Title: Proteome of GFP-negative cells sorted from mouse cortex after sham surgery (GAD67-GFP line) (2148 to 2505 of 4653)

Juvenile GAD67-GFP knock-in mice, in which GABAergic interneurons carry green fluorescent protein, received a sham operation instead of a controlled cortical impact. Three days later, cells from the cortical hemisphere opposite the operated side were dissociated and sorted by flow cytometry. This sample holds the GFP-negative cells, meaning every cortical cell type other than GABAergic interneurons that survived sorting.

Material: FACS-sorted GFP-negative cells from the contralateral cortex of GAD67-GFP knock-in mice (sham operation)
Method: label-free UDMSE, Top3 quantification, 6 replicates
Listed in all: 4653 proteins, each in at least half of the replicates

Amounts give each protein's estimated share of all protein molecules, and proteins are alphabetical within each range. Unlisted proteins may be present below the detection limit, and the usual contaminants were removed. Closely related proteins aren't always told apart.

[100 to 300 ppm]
Gene name	Protein
Abca9	ATP-binding cassette sub-family A member 9
Abi3	ABI gene family member 3
Acadsb	Short/branched chain specific acyl-CoA dehydrogenase, mitochondrial
Acox3	Peroxisomal acyl-coenzyme A oxidase 3
Acss2	Acetyl-coenzyme A synthetase, cytoplasmic
Adam22	Disintegrin and metalloproteinase domain-containing protein 22
Agpat1	1-acyl-sn-glycerol-3-phosphate acyltransferase alpha
Aimp1	Aminoacyl tRNA synthase complex-interacting multifunctional protein 1
Akr1b7	Aldo-keto reductase family 1 member B7
Akt2	RAC-beta serine/threonine-protein kinase
Alad	Delta-aminolevulinic acid dehydratase
Alms1	Centrosome-associated protein ALMS1
Ank1	Ankyrin-1
Anks1b	Ankyrin repeat and sterile alpha motif domain-containing protein 1B
Ap2a2	AP-2 complex subunit alpha-2
Aqr	RNA helicase aquarius
Arfgef1	Brefeldin A-inhibited guanine nucleotide-exchange protein 1
Arfgef2	Brefeldin A-inhibited guanine nucleotide-exchange protein 2
Arhgef2	Rho guanine nucleotide exchange factor 2
Arhgef6	Rho guanine nucleotide exchange factor 6
Arrb1	Beta-arrestin-1
Ash1l	Histone-lysine N-methyltransferase ASH1L
Atad1	Outer mitochondrial transmembrane helix translocase
Atad5	ATPase family AAA domain-containing protein 5
Atp2b2	Plasma membrane calcium-transporting ATPase 2
Atp6v1h	V-type proton ATPase subunit H
Bag6	Large proline-rich protein BAG6
Bcl2l13	Bcl-2-like protein 13
Bclaf3	BCLAF1 and THRAP3 family member 3
Blvra	Biliverdin reductase A
Brca1	Breast cancer type 1 susceptibility protein homolog
Bud31	Protein BUD31 homolog
Cab39	Calcium-binding protein 39
Cacna1d	Voltage-dependent L-type calcium channel subunit alpha-1D
Calb2	Calretinin
Card11	Caspase recruitment domain-containing protein 11
Cbfb	Core-binding factor subunit beta
Ccdc178	Coiled-coil domain-containing protein 178
Cdk5	Cyclin-dependent kinase 5
Cep128	Centrosomal protein of 128 kDa
Chd8	Chromodomain-helicase-DNA-binding protein 8
Chlsn	Cholesin
Clip1	CAP-Gly domain-containing linker protein 1
Cops2	COP9 signalosome complex subunit 2
Cops3	COP9 signalosome complex subunit 3
Cplane1	Ciliogenesis and planar polarity effector 1
Ctcf	Transcriptional repressor CTCF
Cul3	Cullin-3
Cul4a	Cullin-4A
Cx3cr1	CX3C chemokine receptor 1
Cyfip2	Cytoplasmic FMR1-interacting protein 2
Ddx3y	ATP-dependent RNA helicase DDX3Y
Dnm1	Dynamin-1
Dock6	Dedicator of cytokinesis protein 6
Dop1b	Protein DOP1B
Dus3l	tRNA-dihydrouridine(47) synthase [NAD(P)(+)]-like
Edf1	Endothelial differentiation-related factor 1
Eif1ax	Eukaryotic translation initiation factor 1A, X-chromosomal
Eif3f	Eukaryotic translation initiation factor 3 subunit F
Eif5a2	Eukaryotic translation initiation factor 5A-2
Elavl3	ELAV-like protein 3
Ensa	Alpha-endosulfine
Eny2	Transcription and mRNA export factor ENY2
Epb41l1	Band 4.1-like protein 1
Eps15	Epidermal growth factor receptor substrate 15
Exph5	Exophilin-5
FAM120A	Constitutive coactivator of PPAR-gamma-like protein 1
Fhl1	Four and a half LIM domains protein 1
Fkbp15	FK506-binding protein 15
Fmnl1	Formin-like protein 1
Frem2	FRAS1-related extracellular matrix protein 2
Fry	Protein furry homolog
G3bp1	Ras GTPase-activating protein-binding protein 1
Gabbr1	Gamma-aminobutyric acid type B receptor subunit 1
Galk1	Galactokinase
Get3	ATPase GET3
Gmfg	Glia maturation factor gamma
Golph3	Golgi phosphoprotein 3
Got1	Aspartate aminotransferase, cytoplasmic
Gps1	COP9 signalosome complex subunit 1
Grid2	Glutamate receptor ionotropic, delta-2
Gspt1	Eukaryotic peptide chain release factor GTP-binding subunit ERF3A
Gsr	Glutathione reductase, mitochondrial
Gtf3c4	General transcription factor 3C polypeptide 4
H2-D1	H-2 class I histocompatibility antigen, D-B alpha chain
Hck	Tyrosine-protein kinase HCK
Hibch	3-hydroxyisobutyryl-CoA hydrolase, mitochondrial
Hip1r	Huntingtin-interacting protein 1-related protein
Hm13	Signal peptide peptidase
Hmmr	Hyaluronan mediated motility receptor
Hsph1	Heat shock protein 105 kDa
Inf2	Inverted formin-2
Inpp5k	Inositol polyphosphate 5-phosphatase K
Irag1	Inositol 1,4,5-triphosphate receptor associated 1
Itgb2	Integrin beta-2
Kank3	KN motif and ankyrin repeat domain-containing protein 3
Kdm1a	Lysine-specific histone demethylase 1A
Kpna1	Importin subunit alpha-5
Lama4	Laminin subunit alpha-4
Larp1	La-related protein 1
Lpcat3	Lysophospholipid acyltransferase 5
Lrrc47	Leucine-rich repeat-containing protein 47
Lxn	Latexin
Map3k9	Mitogen-activated protein kinase kinase kinase 9
Mapk8ip3	C-Jun-amino-terminal kinase-interacting protein 3
Mapre2	Microtubule-associated protein RP/EB family member 2
Mcm3	DNA replication licensing factor MCM3
Mcm6	DNA replication licensing factor MCM6
Mfap1a	Microfibrillar-associated protein 1A
Mical3	[F-actin]-monooxygenase MICAL3
Mob1a	MOB kinase activator 1A
Mtx1	Metaxin-1
Mtx2	Metaxin-2
Mysm1	Deubiquitinase MYSM1
N4bp1	NEDD4-binding protein 1
Ndufb8	NADH dehydrogenase [ubiquinone] 1 beta subcomplex subunit 8, mitochondrial
Ndufb9	NADH dehydrogenase [ubiquinone] 1 beta subcomplex subunit 9
Ndufv3	NADH dehydrogenase [ubiquinone] flavoprotein 3, mitochondrial
Nipsnap3b	Protein NipSnap homolog 3B
Nit2	Omega-amidase NIT2
Nmt2	Glycylpeptide N-tetradecanoyltransferase 2
Nploc4	Nuclear protein localization protein 4 homolog
Nsun6	tRNA (cytosine(72)-C(5))-methyltransferase NSUN6
Nup155	Nuclear pore complex protein Nup155
Nup160	Nuclear pore complex protein Nup160
Nup35	Nucleoporin NUP35
Nwd1	NACHT domain- and WD repeat-containing protein 1
Ocln	Occludin
Pacsin2	Protein kinase C and casein kinase substrate in neurons protein 2
Pcm1	Pericentriolar material 1 protein
Pdcd6	Programmed cell death protein 6
Pdk2	[Pyruvate dehydrogenase (acetyl-transferring)] kinase isozyme 2, mitochondrial
Pfas	Phosphoribosylformylglycinamidine synthase
Pgp	Glycerol-3-phosphate phosphatase
Picalm	Phosphatidylinositol-binding clathrin assembly protein
Pkn2	Serine/threonine-protein kinase N2
Plk2	Serine/threonine-protein kinase PLK2
Poldip3	Polymerase delta-interacting protein 3
Ppa2	Inorganic pyrophosphatase 2, mitochondrial
Ppfia2	Liprin-alpha-2
Ppfia3	Liprin-alpha-3
Ppp6c	Serine/threonine-protein phosphatase 6 catalytic subunit
Prkg2	cGMP-dependent protein kinase 2
Prune2	Protein prune homolog 2
Psmd14	26S proteasome non-ATPase regulatory subunit 14
Psme3	Proteasome activator complex subunit 3
Ptgr2	Prostaglandin reductase 2
Q9D5Q8	Uncharacterized protein C1orf141 homolog
Rab35	Ras-related protein Rab-35
Rab6b	Ras-related protein Rab-6B
Rab8b	Ras-related protein Rab-8B
Rae1	mRNA export factor
Rala	Ras-related protein Ral-A
Rasa4	Ras GTPase-activating protein 4
Rb1cc1	RB1-inducible coiled-coil protein 1
Rbm12	RNA-binding protein 12
Rif1	Telomere-associated protein RIF1
Rock1	Rho-associated protein kinase 1
Rpa1	Replication protein A 70 kDa DNA-binding subunit
Rprd1a	Regulation of nuclear pre-mRNA domain-containing protein 1A
Rps6ka5	Ribosomal protein S6 kinase alpha-5
Rusc2	AP-4 complex accessory subunit RUSC2
S100a1	Protein S100-A1
Sacm1l	Phosphatidylinositol-3-phosphatase SAC1
Safb2	Scaffold attachment factor B2
Scamp2	Secretory carrier-associated membrane protein 2
Sec14l2	SEC14-like protein 2
Sec23b	Protein transport protein Sec23B
Sin3a	Paired amphipathic helix protein Sin3a
Slc25a20	Mitochondrial carnitine/acylcarnitine carrier protein
Snap23	Synaptosomal-associated protein 23
Snap25	Synaptosomal-associated protein 25
Snta1	Alpha-1-syntrophin
Snx6	Sorting nexin-6
Sparcl1	SPARC-like protein 1
Srbd1	S1 RNA-binding domain-containing protein 1
Stab2	Stabilin-2
Stard8	StAR-related lipid transfer protein 8
Stxbp1	Syntaxin-binding protein 1
Suco	SUN domain-containing ossification factor
Sumo1	Small ubiquitin-related modifier 1
Sycp1	Synaptonemal complex protein 1
Sync	Syncoilin
Tagln	Transgelin
Tcaf1	TRPM8 channel-associated factor 1
Tmem43	Transmembrane protein 43
Tmx2	Thioredoxin-related transmembrane protein 2
Tomm40	Mitochondrial import receptor subunit TOM40 homolog
Tpm1	Tropomyosin alpha-1 chain
Ttc7b	Tetratricopeptide repeat protein 7B
Uaca	Uveal autoantigen with coiled-coil domains and ankyrin repeats
Ubqln2	Ubiquilin-2
Ufl1	E3 UFM1-protein ligase 1
Ulk4	Serine/threonine-protein kinase ULK4
Unc79	Protein unc-79 homolog
Vasp	Vasodilator-stimulated phosphoprotein
Wdr19	WD repeat-containing protein 19
Wdr33	pre-mRNA 3' end processing protein WDR33
Wiz	Protein Wiz
Wnk2	Serine/threonine-protein kinase WNK2
Ylpm1	YLP motif-containing protein 1
Ythdc2	3'-5' RNA helicase YTHDC2
Zbtb20	Zinc finger and BTB domain-containing protein 20
Zfp292	Zinc finger protein 292
Znf536	Zinc finger protein 536

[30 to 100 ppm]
Symbol	Protein name
Acox1	Peroxisomal acyl-coenzyme A oxidase 1
Adgb	Androglobin
Agrn	Agrin
Aldh1a1	Aldehyde dehydrogenase 1A1
Ampd2	AMP deaminase 2
Anapc4	Anaphase-promoting complex subunit 4
Anxa1	Annexin A1
Ap1g1	AP-1 complex subunit gamma-1
Ap3d1	AP-3 complex subunit delta-1
Apmap	Adipocyte plasma membrane-associated protein
Appl1	DCC-interacting protein 13-alpha
Arhgap1	Rho GTPase-activating protein 1
Arhgap17	Rho GTPase-activating protein 17
Arhgap25	Rho GTPase-activating protein 25
Arl8b	ADP-ribosylation factor-like protein 8B
Aspm	Abnormal spindle-like microcephaly-associated protein homolog
Atp6v1c1	V-type proton ATPase subunit C 1
Bacc1	BPTF-associated chromatin complex component 1
Baiap3	BAI1-associated protein 3
Bicd2	Protein bicaudal D homolog 2
Cacna1e	Voltage-dependent R-type calcium channel subunit alpha-1E
Camk2a	Calcium/calmodulin-dependent protein kinase type II subunit alpha
Camlg	Guided entry of tail-anchored proteins factor CAMLG
Cap2	Adenylyl cyclase-associated protein 2
Capn9	Calpain-9
Cavin2	Caveolae-associated protein 2
Ccdc88a	Girdin
Ccdc93	Coiled-coil domain-containing protein 93
Cd34	Hematopoietic progenitor cell antigen CD34
Cdc42ep4	Cdc42 effector protein 4
Cers2	Ceramide synthase 2
Cnpy4	Protein canopy homolog 4
Crnkl1	Crooked neck-like protein 1
Cstf1	Cleavage stimulation factor subunit 1
Cstf2	Cleavage stimulation factor subunit 2
Cstf2t	Cleavage stimulation factor subunit 2 tau variant
Ddx39a	ATP-dependent RNA helicase DDX39A
Ddx3x	ATP-dependent RNA helicase DDX3X
Dnai4	Dynein axonemal intermediate chain 4
Dnm1l	Dynamin-1-like protein
Dnmt1	DNA (cytosine-5)-methyltransferase 1
Dpysl4	Dihydropyrimidinase-related protein 4
Ehd1	EH domain-containing protein 1
Enoph1	Enolase-phosphatase E1
Epha10	Ephrin type-A receptor 10
Erc1	ELKS/Rab6-interacting/CAST family member 1
Evc2	Limbin
Exosc1	Exosome complex component CSL4
Faf2	FAS-associated factor 2
Fancm	Fanconi anemia group M protein homolog
Frg1	Protein FRG1
Frmd4b	FERM domain-containing protein 4B
Gabpa	GA-binding protein alpha chain
Gak	Cyclin-G-associated kinase
Gars1	Glycine--tRNA ligase
Gart	Trifunctional purine biosynthetic protein adenosine-3
Gmpr	GMP reductase 1
Gon4l	GON-4-like protein
Grin2b	Glutamate receptor ionotropic, NMDA 2B
Grpel1	GrpE protein homolog 1, mitochondrial
Hivep3	Transcription factor HIVEP3
Il16	Pro-interleukin-16
Inpp5d	Phosphatidylinositol 3,4,5-trisphosphate 5-phosphatase 1
Itgav	Integrin alpha-V
Jpt2	Jupiter microtubule associated homolog 2
Kif1b	Kinesin-like protein KIF1B
Kmt2b	Histone-lysine N-methyltransferase 2B
Larp7	La-related protein 7
Ldah	Lipid droplet-associated hydrolase
Lemd3	Inner nuclear membrane protein Man1
Lgmn	Legumain
Lig1	DNA ligase 1
Lims1	LIM and senescent cell antigen-like-containing domain protein 1
Lyn	Tyrosine-protein kinase Lyn
Lyst	Lysosomal-trafficking regulator
Map1b	Microtubule-associated protein 1B
Map2k1	Dual specificity mitogen-activated protein kinase kinase 1
Map3k4	Mitogen-activated protein kinase kinase kinase 4
Map7	Ensconsin
Mboat7	Membrane-bound acylglycerophosphatidylinositol O-acyltransferase MBOAT7
Mcm4	DNA replication licensing factor MCM4
Mcts1	Malignant T-cell-amplified sequence 1
Men1	Menin
Mmut	Methylmalonyl-CoA mutase, mitochondrial
Ncbp3	Nuclear cap-binding protein subunit 3
Ndufc2	NADH dehydrogenase [ubiquinone] 1 subunit C2
Nes	Nestin
Nid1	Nidogen-1
Nipbl	Nipped-B-like protein
Nmral1	NmrA-like family domain-containing protein 1
Nrp2	Neuropilin-2
Nup214	Nuclear pore complex protein Nup214
Pakap	PALM2-AKAP2 fusion protein
Palm	Paralemmin-1
Pcbd2	Pterin-4-alpha-carbinolamine dehydratase 2
Pdcd5	Programmed cell death protein 5
Pex1	Peroxisomal ATPase PEX1
Pfdn5	Prefoldin subunit 5
Pip4k2b	Phosphatidylinositol 5-phosphate 4-kinase type-2 beta
Pld3	5'-3' exonuclease PLD3
Pold1	DNA polymerase delta catalytic subunit
Ppih	Peptidyl-prolyl cis-trans isomerase H
Ppm1a	Protein phosphatase 1A
Ppp1r9b	Neurabin-2
Preb	Guanine nucleotide-exchange factor SEC12
Psmb5	Proteasome subunit beta type-5
Ptgds	Prostaglandin-H2 D-isomerase
Ptpn23	Tyrosine-protein phosphatase non-receptor type 23
Ptprz1	Receptor-type tyrosine-protein phosphatase zeta
Pus10	tRNA pseudouridine synthase Pus10
Rab5b	Ras-related protein Rab-5B
Ralb	Ras-related protein Ral-B
Rars1	Arginine--tRNA ligase, cytoplasmic
Rbm26	RNA-binding protein 26
Renbp	N-acylglucosamine 2-epimerase
Rhob	Rho-related GTP-binding protein RhoB
Rnf130	E3 ubiquitin-protein ligase RNF130
Rplp1	Large ribosomal subunit protein P1
Sar1a	Small COPII coat GTPase SAR1A
Sdcbp	Syntenin-1
Sec62	Translocation protein SEC62
Sf3b4	Splicing factor 3B subunit 4
Sh3gl1	Endophilin-A2
Sipa1l2	Signal-induced proliferation-associated 1-like protein 2
Slc27a4	Long-chain fatty acid transport protein 4
Slc7a1	High affinity cationic amino acid transporter 1
Slmap	Sarcolemmal membrane-associated protein
Soat1	Sterol O-acyltransferase 1
Spag7	Sperm-associated antigen 7
Srcin1	SRC kinase signaling inhibitor 1
Srp9	Signal recognition particle 9 kDa protein
Stat3	Signal transducer and activator of transcription 3
Stk26	Serine/threonine-protein kinase 26
Synm	Synemin
Thoc1	THO complex subunit 1
Thumpd1	THUMP domain-containing protein 1
Timm13	Mitochondrial import inner membrane translocase subunit Tim13
Tnn	Tenascin-N
Tollip	Toll-interacting protein
Tomm34	Mitochondrial import receptor subunit TOM34
Tor1aip1	Torsin-1A-interacting protein 1
Tsfm	Elongation factor Ts, mitochondrial
Tspan2	Tetraspanin-2
Tspan7	Tetraspanin-7
Tubb6	Tubulin beta-6 chain
Tut7	Terminal uridylyltransferase 7
Ubc	Polyubiquitin-C
Ube2k	Ubiquitin-conjugating enzyme E2 K
Ubxn1	UBX domain-containing protein 1
Usp39	Ubiquitin carboxyl-terminal hydrolase 39
Vps35l	VPS35 endosomal protein-sorting factor-like
X99999	Contaminant, Monster Antibody Chain
Zc3h15	Zinc finger CCCH domain-containing protein 15